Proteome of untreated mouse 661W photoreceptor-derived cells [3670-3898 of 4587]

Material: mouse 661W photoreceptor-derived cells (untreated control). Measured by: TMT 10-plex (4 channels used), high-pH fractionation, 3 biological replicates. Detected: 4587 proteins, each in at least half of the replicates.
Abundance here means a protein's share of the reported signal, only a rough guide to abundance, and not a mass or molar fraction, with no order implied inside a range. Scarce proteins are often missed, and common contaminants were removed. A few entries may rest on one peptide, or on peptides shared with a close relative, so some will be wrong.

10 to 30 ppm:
tRNA-specific adenosine deaminase 1 (Adat1); tRNA-specific adenosine deaminase 2 (Adat2); 2-aminoethanethiol dioxygenase (Ado); Arf-GAP with GTPase, ANK repeat and PH domain-containing protein 3 (Agap3); 1-acyl-sn-glycerol-3-phosphate acyltransferase alpha (Agpat1); Iron-sulfur cluster assembly 1 homolog, mitochondrial (AK157302); RNA demethylase ALKBH5 (Alkbh5); Angiomotin-like protein 2 (Amotl2); Anaphase-promoting complex subunit 13 (Anapc13); Anaphase-promoting complex subunit 7 (Anapc7); Mineralization regulator ANKH (Ankh); AP-3 complex subunit mu-2 (Ap3m2); AP-5 complex subunit beta-1 (Ap5b1); AP-5 complex subunit zeta-1 (Ap5z1); Rho GTPase-activating protein 12 (Arhgap12); Rho GDP-dissociation inhibitor 2 (Arhgdib); Rho guanine nucleotide exchange factor 18 (Arhgef18); Renin receptor (Atp6ap2).
Ataxin-7-like protein 3B (Atxn7l3b); Methylglutaconyl-CoA hydratase, mitochondrial (Auh); Cell death regulator Aven (Aven); Bcl2-associated agonist of cell death (Bad); BAG family molecular chaperone regulator 4 (Bag4); Bublin coiled-coil protein (Bbln); Mitochondrial chaperone BCS1 (Bcs1l); Integrator complex assembly factor BRAT1 (Brat1); BSD domain-containing protein 1 (Bsdc1); Chromobox protein homolog 5 (Cbx5); CCN family member 1 (Ccn1); Cyclin-A2 (Ccna2); Serine/threonine-protein kinase MRCK gamma (Cdc42bpg); CDP-diacylglycerol--inositol 3-phosphatidyltransferase (Cdipt); Cyclin-dependent kinase 7 (Cdk7); Cyclin-dependent kinase inhibitor 1B (Cdkn1b); Charged multivesicular body protein 1B1 (Chmp1b1); C-Maf-inducing protein (Cmip).
CKLF-like MARVEL transmembrane domain-containing protein 3 (Cmtm3); Protein cornichon homolog 4 (Cnih4); COMM domain-containing protein 1 (Commd1); COMM domain-containing protein 8 (Commd8); Heme A synthase COX15 (Cox15); Histone lysine acetyltransferase CREBBP (Crebbp); Cleavage stimulation factor subunit 3 (Cstf3); Di-N-acetylchitobiase (Ctbs); Spliceosome-associated protein CWC27 homolog (Cwc27); Fractalkine (Cx3cl1); DCN1-like protein 1 (Dcun1d1); DCN1-like protein 5 (Dcun1d5); Discoidin domain-containing receptor 2 (Ddr2); Probable ATP-dependent RNA helicase DDX59 (Ddx59); Deoxyhypusine synthase (Dhps); Disks large-associated protein 5 (Dlgap5); Docking protein 1 (Dok1); Very long chain fatty acid elongase 1 (Elovl1).
Elongator complex protein 6 (Elp6); Ectonucleoside triphosphate diphosphohydrolase 5 (Entpd5); GTPase Era, mitochondrial (Eral1); 3'-5' exoribonuclease 1 (Eri1); Ecotropic viral integration site 5-like (Evi5l); Exocyst complex component 6B (Exoc6b); Exosome complex exonuclease RRP42 (Exosc7); FAS-associated death domain protein (Fadd); Tumor necrosis factor receptor superfamily member 6 (Fas); F-BAR and double SH3 domains protein 1 (Fchsd1); Pre-mRNA 3'-end-processing factor FIP1 (Fip1l1); Dimethylaniline monooxygenase [N-oxide-forming] 4 (Fmo4); Ketosamine-3-kinase (Fn3krp); Focadhesin (Focad); Large ribosomal subunit protein mL64 (Gadd45gip1); Growth arrest-specific protein 1 (Gas1); Growth arrest-specific protein 2 (Gas2); Guanylate-binding protein 6 (Gbp6).
GRIP and coiled-coil domain-containing protein 1 (Gcc1); Glycosyltransferase 8 domain-containing protein 1 (Glt8d1); Guanine nucleotide-binding protein-like 3-like protein (Gnl3l); RAB6-interacting golgin (Gorab); Glycerol-3-phosphate acyltransferase 4 (Gpat4); G protein-coupled receptor kinase 5 (Grk5); Glutamate-rich WD repeat-containing protein 1 (Grwd1); Glutathione S-transferase P 2 (Gstp2); General transcription factor IIF subunit 2 (Gtf2f2); E3 ubiquitin-protein ligase HACE1 (Hace1); HAUS augmin-like complex subunit 5 (Haus5); Polyamine deacetylase HDAC10 (Hdac10); Histone deacetylase 4 (Hdac4); Methyltransferase HEMK2 (Hemk2); HECT and RLD domain-containing E3 ubiquitin protein ligase family member 1 (Herc1); Hepatocyte growth factor activator serine protease (Hgfac); Huntingtin-interacting protein 1-related protein (Hip1r); Checkpoint protein HUS1 (Hus1).
Interferon-activable protein 204 (Ifi204); Gamma-interferon-inducible lysosomal thiol reductase (Ifi30); Interferon-related developmental regulator 1 (Ifrd1); Intraflagellar transport protein 80 homolog (Ift80); Importin-8 (Ipo8); IQCJ-SCHIP1 readthrough transcript protein (Iqcj-Schip1); Immunity-related GTPase family Q protein (Irgq); Voltage-gated potassium channel subunit beta-2 (Kcnab2); KH domain-containing, RNA-binding, signal transduction-associated protein 1 (Khdrbs1); Kelch-like protein 11 (Klhl11); Trans-L-3-hydroxyproline dehydratase (L3hypdh); Lysophosphatidylcholine acyltransferase 1 (Lpcat1); Mitogen-activated protein kinase kinase kinase 20 (Map3k20); Mitogen-activated protein kinase kinase kinase kinase 2 (Map4k2); Mitogen-activated protein kinase kinase kinase kinase 5 (Map4k5); N6-Methyl-AMP deaminase (Mapda); Mediator of RNA polymerase II transcription subunit 11 (Med11); Mediator of RNA polymerase II transcription subunit 16 (Med16).
Mediator of RNA polymerase II transcription subunit 17 (Med17); Methyltransferase-like 26 (Mettl26); Mitochondrial fission factor (Mff); [F-actin]-monooxygenase MICAL2 (Mical2); Methylmalonic aciduria type A homolog, mitochondrial (Mmaa); Protein MMS22-like (Mms22l); Double-strand break repair protein MRE11 (Mre11); Large ribosomal subunit protein uL29m (Mrpl47); Large ribosomal subunit protein mL49 (Mrpl49); Large ribosomal subunit protein mL50 (Mrpl50); Small ribosomal subunit protein bS21m (Mrps21); Myocardin-related transcription factor A (Mrtfa); Metallothionein-2 (Mt2); Myotubularin-related protein 10 (Mtmr10); Matrix-remodeling-associated protein 7 (Mxra7); NGFI-A-binding protein 1 (Nab1); Nuclear distribution protein nudE-like 1 (Ndel1); NADH dehydrogenase [ubiquinone] 1 beta subcomplex subunit 5, mitochondrial (Ndufb5).
N-myc-interactor (Nmi); Kinetochore-associated protein NSL1 homolog (Nsl1); 5-cytosine rRNA methyltransferase NSUN4 (Nsun4); Cytosolic Fe-S cluster assembly factor NUBP2 (Nubp2); Oxidized purine nucleoside triphosphate hydrolase (Nudt1); Kinetochore protein Nuf2 (Nuf2); Oligosaccharyltransferase complex subunit OSTC (Ostc); Esterase OVCA2 (Ovca2); Pantothenate kinase 3 (Pank3); Beta-parvin (Parvb); Poly(rC)-binding protein 3 (Pcbp3); Ethanolamine-phosphate cytidylyltransferase (Pcyt2); PDZ domain-containing protein 11 (Pdzd11); Type 1 phosphatidylinositol 4,5-bisphosphate 4-phosphatase (Pip4p1); Type 2 phosphatidylinositol 4,5-bisphosphate 4-phosphatase (Pip4p2); Pleckstrin homology domain-containing, family G (with RhoGef domain) member 4 (Plekhg4); Phospholipid phosphatase 3 (Plpp3); Phospholipid scramblase 3 (Plscr3).
Probable thioesterase PNKD (Pnkd); Protein O-glucosyltransferase 1 (Poglut1); DNA-directed RNA polymerases I, II, and III subunit RPABC1 (Polr2e); Protein phosphatase 1 regulatory subunit 14B (Ppp1r14b); Lysosomal Pro-X carboxypeptidase (Prcp); Prolyl endopeptidase-like (Prepl); Protein arginine N-methyltransferase 3 (Prmt3); Protein arginine N-methyltransferase 7 (Prmt7); U4/U6 small nuclear ribonucleoprotein Prp31 (Prpf31); Presenilin-1 (Psen1); Tyrosine-protein phosphatase non-receptor type 6 (Ptpn6); Ptprm protein (Ptprm); Pentraxin-related protein PTX3 (Ptx3); Pumilio homolog 2 (Pum2); Splicing factor C9orf78 homolog (Q3TQI7); UPF0690 protein C1orf52 homolog (Q9CWU4); Queuine tRNA-ribosyltransferase catalytic subunit 1 (Qtrt1); Ras-related protein Rab-22A (Rab22a).
Ras-related protein Rab-33B (Rab33b); mRNA export factor (Rae1); RalA-binding protein 1 (Ralbp1); Rap guanine nucleotide exchange factor 2 (Rapgef2); Retinol dehydrogenase 14 (Rdh14); Receptor expression-enhancing protein 3 (Reep3); Riboflavin kinase (Rfk); E3 ubiquitin-protein ligase RING1 (Ring1); E3 ubiquitin-protein ligase RNF31 (Rnf31); RING-box protein 2 (Rnf7); RPA-interacting protein (Rpain); Reticulon 4 interacting protein 1 (Rtn4ip1); RWD domain-containing protein 4 (Rwdd4); Store-operated calcium entry-associated regulatory factor (Saraf); Secretory carrier-associated membrane protein 1 (Scamp1); Nucleoporin SEH1 (Seh1l); Septin-6 (Septin6); Serine protease inhibitor A3K (Serpina3k).
Sigma non-opioid intracellular receptor 1 (Sigmar1); Amino acid transporter (Slc1a5); Tricarboxylate transport protein, mitochondrial (Slc25a1); Probable UDP-sugar transporter protein SLC35A4 (Slc35a4); Zinc transporter ZIP6 (Slc39a6); Solute carrier family 4 (anion exchanger), member 1, adaptor protein (Slc4a1ap); Mothers against decapentaplegic homolog 4 (Smad4); SWI/SNF-related matrix-associated actin-dependent regulator of chromatin subfamily A-like protein 1 (Smarcal1); Nonsense-mediated mRNA decay factor SMG9 (Smg9); Smoothelin (Smtn); U1 small nuclear ribonucleoprotein 70 kDa (Snrnp70); Sorting nexin-21 (Snx21); Signal peptidase complex subunit 1 (Spcs1); Signal recognition particle 19 kDa protein (Srp19); StAR-related lipid transfer protein 3 (Stard3); Syntaxin-17 (Stx17); Syncoilin (Sync); Nesprin-2 (Syne2).
SUZ RNA-binding domain-containing (Szrd1); TAF6-like RNA polymerase II p300/CBP-associated factor-associated factor 65 kDa subunit 6L (Taf6l); TBC1 domain family member 22A (Tbc1d22a); Tyrosyl-DNA phosphodiesterase 1 (Tdp1); Protein THEM6 (Them6); Translation machinery-associated protein 16 (Tma16); Calcium load-activated calcium channel (Tmco1); Protein TMED8 (Tmed8); Transmembrane protein 120A (Tmem120a); Tonsoku-like protein (Tonsl); DNA topoisomerase 1 (Top1); Torsin-1A (Tor1a); Tumor protein p63-regulated gene 1-like protein (Tprg1l); Protein-tyrosine sulfotransferase (Tpst2); Tripartite motif-containing 12C (Trim12c); E3 ubiquitin-protein ligase TRIM21 (Trim21); tRNA (guanine(10)-N2)-methyltransferase homolog (Trmt11); TSC22 domain family protein 3 (Tsc22d3).
Tetratricopeptide repeat protein 33 (Ttc33); Thioredoxin-interacting protein (Txnip); Splicing factor U2AF 35 kDa subunit (U2af1); Ubiquitin-conjugating enzyme E2 E3 (Ube2e3); Ubiquitin-conjugating enzyme E2 Q1 (Ube2q1); Ubiquinol-cytochrome c reductase complex assembly factor 1 (Uqcc1); Villin-like protein (Vill); WASH complex subunit 3 (Washc3); WD repeat-containing protein 54 (Wdr54); WW domain-containing oxidoreductase (Wwox); Zinc finger protein 330 (Znf330); Box C/D snoRNA protein 1 (Znhit6); Zinc finger SWIM domain-containing protein 8 (Zswim8).